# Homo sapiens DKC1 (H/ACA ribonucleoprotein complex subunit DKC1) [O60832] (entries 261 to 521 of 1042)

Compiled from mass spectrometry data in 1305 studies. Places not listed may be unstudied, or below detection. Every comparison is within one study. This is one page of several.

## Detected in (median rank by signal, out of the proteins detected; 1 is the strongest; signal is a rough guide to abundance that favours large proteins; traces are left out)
cancer cell lines — #990 of 6900 (2 studies, 820 to 1200)
SW48 cells — #690 of 3400 (1 study)
SK-N-BE(2)-C cells — #820 of 4700 (1 study)
induced regulatory T cells — #710 of 3500 (1 study)
WaGa cells (Homo sapiens with Merkel cell polyomavirus) — #780 of 4200 (1 study)
OCI-AML3 cells — #790 of 4300 (3 studies, 330 to 800)
CuFi-5 cells — #730 of 3700 (1 study)
2102Ep cells — #680 of 3200 (1 study)
Panc-1 cells — #900 of 5600 (8 studies, middle half 730 to 1000)
PNT1A cells — #880 of 5300 (1 study)
conventional CD4+ T cells — #660 of 3000 (1 study)
ChiPS4 cells — #750 of 3900 (1 study)
MDA-MB-468 cells — #900 of 5600 (5 studies, 790 to 2000)
umbilical cord blood — #570 of 2200 (1 study)
HUVEC-CS cells — #930 of 5900 (1 study)
CD3+ T cells — #680 of 3100 (1 study)
Patu-T cells — #640 of 2800 (1 study)
low-grade serous ovarian carcinoma cell lines — #900 of 5500 (1 study)
lymphoblastoid cells — #730 of 3600 (2 studies)
Ishikawa cells — #890 of 5400 (2 studies, 820 to 970)
limbal epithelial stem cells — #780 of 4100 (1 study)
medulloblastoma — #1100 of 7700 (2 studies, 590 to 1600)
HPNE cells — #860 of 4900 (1 study)
ventricular zone — #630 of 2600 (1 study)
H441 cells — #1100 of 7600 (3 studies, 420 to 1100)
AMO-1 cells — #780 of 3900 (2 studies, 420 to 1100)
Huh1 cells — #950 of 5900 (2 studies, 850 to 1100)
Ewing sarcoma cells — #1100 of 7300 (1 study)
Huh7 cells (Homo sapiens with SARS coronavirus) — #1000 of 6500 (1 study)
LP-1 cells — #1100 of 8100 (1 study)
NB1 cells — #1100 of 8300 (2 studies, 1100 to 1200)
HEK293 cells — #930 of 5500 (51 studies, middle half 660 to 1100)
U2OS cells — #870 of 4800 (20 studies, middle half 650 to 1100)
telencephalic organoids — #970 of 5900 (1 study)
A549 cells (Homo sapiens with Influenza A virus) — #1100 of 7100 (4 studies, 720 to 1400)
ACH-3P cells — #640 of 2600 (1 study)
skull bone marrow — #830 of 4300 (1 study)
MV4-11 cells — #1000 of 6300 (6 studies, 500 to 1400)
ovarian carcinoma — #840 of 4400 (1 study)
peripheral blood mononuclear cells — #980 of 5900 (5 studies, 800 to 1600)
A-498 cells — #930 of 5300 (2 studies, 910 to 950)
LNCaP-abl cells — #550 of 1900 (1 study)
naive B cells — #730 of 3300 (2 studies, 520 to 950)
pericytes (Homo sapiens with Severe acute respiratory syndrome coronavirus 2) — #1000 of 6500 (1 study)
LNCaP cells — #900 of 5000 (8 studies, middle half 640 to 1100)
A375R cells — #970 of 5600 (1 study)
pericytes (Homo sapiens with Human immunodeficiency virus 1 with Severe acute respiratory syndrome coronavirus 2) — #1000 of 6500 (1 study)
MDA-MB-231 cells — #850 of 4300 (38 studies, middle half 670 to 1000)
HEK293T cells (Homo sapiens with Human immunodeficiency virus 2) — #370 of 820 (1 study)
22Rv1 cells — #930 of 5100 (9 studies, middle half 500 to 1500)
451Lu cells — #820 of 4000 (1 study)
SCC13 cells — #860 of 4400 (1 study)
MRC-5 cells (Homo sapiens with Simian adenovirus Y25 with Severe acute respiratory syndrome coronavirus 2) — #1000 of 5900 (1 study)
iPSC-derived cardioids — #890 of 4600 (1 study)
PEER cells — #770 of 3400 (1 study)
RH36 cells — #860 of 4300 (1 study)
pancreatic islets — #910 of 4700 (3 studies, 490 to 1400)
ARPE-19 cells — #1100 of 6600 (2 studies, 760 to 1400)
patient-derived tumoroids — #1100 of 6600 (1 study)
osteoblasts — #1100 of 7100 (1 study)
SK-MEL-2 cells — #1100 of 6600 (1 study)
double-positive cells — #1000 of 5800 (1 study)
AsPC-1 cells — #850 of 4000 (3 studies, 760 to 1000)
U-87 MG cells — #980 of 5200 (4 studies, 950 to 1200)
H460 cells — #940 of 4800 (2 studies, 670 to 1200)
skin mast cells — #730 of 2900 (1 study)
iPS cells — #790 of 3400 (5 studies, 340 to 860)
SK-MEL-239 cells — #930 of 4700 (1 study)
ERα-CALUX cells — #940 of 4700 (1 study)
hematopoietic stem cells — #800 of 3500 (1 study)
MCF10A cells — #920 of 4500 (10 studies, middle half 760 to 1100)
HaCaT cells — #860 of 3900 (7 studies, 360 to 960)
adipose tissue mast cells — #750 of 3000 (1 study)
bone marrow mesenchymal stem cells — #1000 of 5500 (2 studies, 750 to 1300)
H1944 cells — #710 of 2700 (1 study)
HFFF-TERT fibroblasts (Homo sapiens with Vaccinia virus) — #1200 of 6900 (2 studies, 1000 to 1300)
HFE cells — #560 of 1700 (1 study)
coronary artery endothelial cells — #870 of 3900 (4 studies, 500 to 3000)
OVSAHO cells — #980 of 5000 (1 study)
brainstem organoids — #770 of 3000 (1 study)
A549 cells — #1100 of 6200 (29 studies, middle half 860 to 1500)
RCC4 cells — #1100 of 6300 (1 study)
neurons — #1100 of 5800 (1 study)
HFFF-TERT fibroblasts — #1200 of 6900 (2 studies, 1100 to 1300)
OV81.2 cells — #1200 of 7200 (1 study)
fibroblasts (Homo sapiens with Murine respirovirus) — #1200 of 7300 (1 study)
NT2 cells — #1100 of 6100 (2 studies)
cholangiocytes — #1200 of 7500 (1 study)
skull — #920 of 4200 (2 studies, 700 to 1100)
RD cells — #1200 of 7700 (2 studies, 1000 to 1500)
exocrine pancreas — #1100 of 5800 (2 studies, 900 to 1300)
Expi293F cells — #830 of 3400 (1 study)
HPAF-II cells — #740 of 2700 (3 studies, 730 to 970)
MOLM-13 cells — #1100 of 5800 (3 studies, 710 to 1200)
adrenal gland — #1100 of 6300 (3 studies, 540 to 2200)
spleen — #820 of 3200 (1 study)
SK-N-BE(2) cells — #1200 of 6600 (2 studies, 430 to 1900)
lung microvascular endothelial cells — #970 of 4600 (1 study)
HFFF-TERT fibroblasts (Homo sapiens with Human betaherpesvirus 5) — #1200 of 7000 (2 studies)
HSB-2 cells — #830 of 3300 (1 study)
H226 cells — #820 of 3100 (1 study)
IMR-32 cells — #820 of 3200 (1 study)
cortical plate — #740 of 2600 (1 study)
epidermal keratinocytes — #850 of 3400 (2 studies, 800 to 900)
regulatory T cells — #820 of 3100 (1 study)
Ramos cells — #990 of 4500 (5 studies, 590 to 1500)
SK-BR-3 cells — #1100 of 5600 (3 studies, 680 to 2300)
LUHMES cells — #1000 of 4700 (2 studies, 920 to 1100)
NCI-H2030 cells — #1100 of 5600 (2 studies, 1000 to 1200)
iPSC-derived neurons — #1200 of 6800 (6 studies, 850 to 2300)
HUVEC — #1200 of 6500 (5 studies, 1000 to 1400)
BT-474 cells — #1100 of 5800 (4 studies, 860 to 1900)
patient-derived glioblastoma cells — #950 of 4100 (1 study)
A549 cells (Homo sapiens with Influenza B virus) — #1100 of 5300 (1 study)
MCF7 cells — #990 of 4400 (34 studies, middle half 710 to 1500)
1411H cells — #680 of 2100 (1 study)
HFF-1 cells (Homo sapiens with Human betaherpesvirus 5) — #1100 of 5100 (1 study)
THP-1 macrophages — #1000 of 4800 (8 studies, middle half 950 to 1200)
placenta barrier model — #1300 of 7000 (1 study)
glioblastoma stem cells — #810 of 2900 (2 studies, 800 to 820)
UPMD2 cells — #840 of 3200 (1 study)
N/TERT keratinocytes — #1000 of 4700 (1 study)
ALL-SIL cells — #860 of 3300 (1 study)
EA.hy926 cells — #1300 of 7900 (2 studies, 1100 to 1500)
Mast97 cells — #1400 of 8700 (1 study)
THP-1 cells (Homo sapiens with Mycobacterium marinum) — #830 of 3100 (1 study)
HK-2 cells (Homo sapiens with Severe acute respiratory syndrome coronavirus 2) — #990 of 4300 (1 study)
enteroids — #1200 of 6300 (1 study)
iPSC-derived myoblasts — #1100 of 5700 (1 study)
NCI-H838 cells — #850 of 3100 (1 study)
H1792 cells — #810 of 2900 (1 study)
pluripotent stem cell-derived neurons — #970 of 4100 (1 study)
LS174T cells — #1100 of 4700 (2 studies, 830 to 1300)
AGS cells — #1100 of 5300 (3 studies, 1100 to 1400)
A431/CCKBR cells — #910 of 3500 (1 study)
BJ-5ta cells — #1200 of 6400 (1 study)
WPMY-1 cells — #850 of 3100 (1 study)
ECRF24 cells — #880 of 3300 (1 study)
fibroblasts — #1200 of 5700 (6 studies, 930 to 2100)
iPSC-derived astrocytes — #1300 of 6800 (4 studies, 720 to 1600)
786-O cells — #720 of 2200 (1 study)
BPH1 cells — #620 of 1600 (1 study)
JHOC-5 cells — #1300 of 6900 (2 studies, 850 to 1700)
C1R cells — #740 of 2200 (1 study)
teratoma — #920 of 3400 (1 study)
LOUCY cells — #950 of 3600 (1 study)
umbilical vein endothelial cells — #1000 of 4100 (6 studies, 820 to 1800)
JJN-3 cells — #1400 of 8400 (1 study)
activated CD4+ T cells — #930 of 3400 (1 study)
CHLA-266 cells — #830 of 2700 (1 study)
CD8+ T cell clones — #850 of 2800 (1 study)
LPS141 cells — #1300 of 6600 (1 study)
low-density neutrophils — #910 of 3200 (1 study)
OCI-Ly1 cells — #1400 of 7900 (1 study)
liver metastasis — #1300 of 7000 (1 study)
A549 cells (Homo sapiens with Severe acute respiratory syndrome coronavirus 2) — #1000 of 4100 (4 studies, 740 to 1300)
KM12SM cells — #1300 of 6700 (1 study)
MDA-MB-435 cells — #720 of 2000 (1 study)
skin organoid epidermis — #1400 of 7100 (1 study)
MRC-5 cells — #1100 of 4700 (2 studies, 960 to 1300)
iPSC-derived microglia — #1300 of 6700 (2 studies, 1200 to 1400)
esophagus — #1100 of 4600 (4 studies, 940 to 1700)
monocytes (Homo sapiens with Zika virus) — #860 of 2800 (1 study)
bone marrow — #1000 of 3800 (2 studies, 820 to 1200)
HD-MB03 cells — #1100 of 4300 (2 studies, 800 to 1300)
MO3.13 cells — #670 of 1700 (3 studies, 520 to 790)
brain microvascular endothelial cells — #1100 of 4900 (5 studies, 480 to 1200)
induced neurons — #1300 of 6700 (4 studies, 1100 to 1400)
ACHN cells — #960 of 3400 (1 study)
T24 cells — #1100 of 4400 (4 studies, 470 to 1400)
KARPAS-45 cells — #950 of 3400 (1 study)
breast tumor — #990 of 3700 (8 studies, middle half 760 to 1400)
keratinocytes — #1100 of 4200 (4 studies, 960 to 1500)
WM239A cells — #1400 of 7200 (1 study)
Caco-2 cells — #1200 of 5200 (5 studies, 700 to 2800)
H1975 cells — #910 of 3000 (1 study)
naive pluripotent stem cells — #1100 of 4300 (1 study)
SK-N-SH cells (Homo sapiens with Severe acute respiratory syndrome coronavirus 2) — #1100 of 4600 (1 study)
endothelial colony forming cells — #1500 of 8300 (1 study)
midbrain organoids — #1300 of 6300 (1 study)
UM-UC-3 cells — #1100 of 4100 (2 studies, 650 to 1500)
SaOS-2 cells — #1400 of 7000 (1 study)
H1688 cells — #790 of 2200 (1 study)
aortic smooth muscle cells — #1200 of 5300 (1 study)
B cells — #910 of 2900 (3 studies, 240 to 1400)
U251 cells — #1300 of 5400 (3 studies, 1000 to 1300)
epidermis of skin equivalent — #1000 of 3700 (1 study)
JSQ-3 cells — #980 of 3300 (1 study)
cerebral organoids — #1300 of 5700 (8 studies, middle half 1100 to 1500)
skin-derived mast cells — #1100 of 4100 (1 study)
lung endothelial cells — #1600 of 8500 (1 study)
brain endothelial cells — #1600 of 8500 (1 study)
head and neck squamous cell carcinoma tumor — #1700 of 9200 (1 study)
stem cell-derived islets — #1200 of 4700 (1 study)
iPSC-derived cardiomyocytes — #1300 of 6000 (7 studies, 400 to 1800)
mesangial cells — #1400 of 6800 (1 study)
pancreatic tumor epithelium — #980 of 3200 (1 study)
cardiac endothelial cells — #1600 of 8400 (1 study)
hTERT RPE-1 cells — #1500 of 7100 (3 studies, 980 to 1500)
92-1 cells — #950 of 2900 (1 study)
A2780 cells — #1500 of 7300 (3 studies, 1500 to 1900)
HPDE cells — #890 of 2500 (1 study)
PL45 cells — #880 of 2500 (1 study)
LN-18 cells — #840 of 2300 (1 study)
nasal epithelium ALI culture — #1200 of 4300 (1 study)
bladder cancer cell lines — #1200 of 4900 (1 study)
cancer-associated fibroblasts — #1500 of 6700 (2 studies, 1400 to 1500)
mesenchymal stem cells — #1200 of 4800 (4 studies, 870 to 1500)
CD4+ CAR-T cells — #1300 of 5100 (1 study)
SUIT-2 cells — #850 of 2300 (2 studies, 760 to 950)
HSMM-C3 cells — #1100 of 4100 (1 study)
Caki-2 cells — #1000 of 3300 (1 study)
chronic lymphocytic leukemia cells — #1100 of 3800 (3 studies, 620 to 1700)
SUIT-2.028 cells — #750 of 1700 (1 study)
dermal microvascular endothelial cells — #1500 of 6700 (2 studies, 1200 to 1700)
ES-2 cells — #1200 of 4800 (1 study)
HBLAK cells — #890 of 2400 (1 study)
MFM223 and MDA-MB-231 cells — #1500 of 6900 (1 study)
KM12C cells — #1500 of 6800 (1 study)
CD8+ T cells — #930 of 2600 (3 studies, 490 to 970)
AC16 cells (Homo sapiens with Severe acute respiratory syndrome coronavirus 2) — #1200 of 4400 (1 study)
kidney endothelial cells — #1700 of 8500 (1 study)
KGN cells — #1200 of 4100 (3 studies, 1100 to 1900)
thyroid gland — #1200 of 4100 (2 studies, 910 to 1400)
embryoid bodies — #1600 of 7200 (1 study)
HK-2 cells — #1200 of 4600 (2 studies, 900 to 1600)
articular chondrocytes — #1600 of 7200 (1 study)
intracellular in epithelial cells (Pseudomonas aeruginosa with Homo sapiens) — #1200 of 4200 (1 study)
Capan-2 cells — #910 of 2400 (3 studies, 650 to 1200)
nasal epithelium ALI culture (Homo sapiens with Severe acute respiratory syndrome coronavirus 2) — #1200 of 4300 (1 study)
induced hepatocytes — #1400 of 5900 (1 study)
pancreatic tumor — #1700 of 8200 (2 studies, 1300 to 2100)
granulosa cells — #1200 of 4000 (4 studies, 880 to 1300)
gastric tumor tissue immune cells — #760 of 1600 (1 study)
breast lobules — #560 of 900 (1 study)
OKF6/TERT1 cells — #1200 of 4100 (1 study)
bone marrow leukemic blasts — #870 of 2200 (1 study)
SUP-T1 cells — #980 of 2700 (2 studies, 740 to 1200)
SNU-387 cells — #1500 of 6300 (2 studies, 1400 to 1600)
aortic endothelial cells — #1500 of 6100 (2 studies)
glioblastoma cells — #1600 of 6800 (4 studies, 850 to 2700)
SQ20B cells — #1100 of 3200 (1 study)
renal proximal tubular epithelial cells — #1600 of 7500 (1 study)
HPAC cells — #930 of 2400 (3 studies, 410 to 1000)
HFF-1 cells — #1400 of 5400 (3 studies, 990 to 1600)
PC-3 cells — #1500 of 6400 (9 studies, middle half 1100 to 1600)
epidermis — #940 of 2400 (2 studies, 450 to 1400)
liver endothelial cells — #1800 of 8400 (1 study)
prostate — #1300 of 4700 (2 studies, 1200 to 1400)
differentiated neurons — #1100 of 3200 (1 study)
blood outgrowth endothelial cells — #1800 of 8300 (1 study)
astrocytes — #1200 of 4000 (3 studies, 550 to 1900)
pancreatic duct-like organoids — #1400 of 5200 (2 studies, 940 to 1800)
BT-20 cells — #1500 of 6000 (2 studies, 730 to 2300)
tonsil — #1200 of 3600 (2 studies, 1100 to 1200)
fibroblasts (Homo sapiens with human cytomegalovirus) — #1600 of 6600 (1 study)
breast — #1300 of 4200 (4 studies, 740 to 2900)
luminal progenitor cells — #1500 of 5800 (1 study)
DKFZ-BT40 cells — #1500 of 5600 (1 study)
placental villi — #1100 of 3200 (1 study)
olfactory mucosa — #1100 of 3300 (1 study)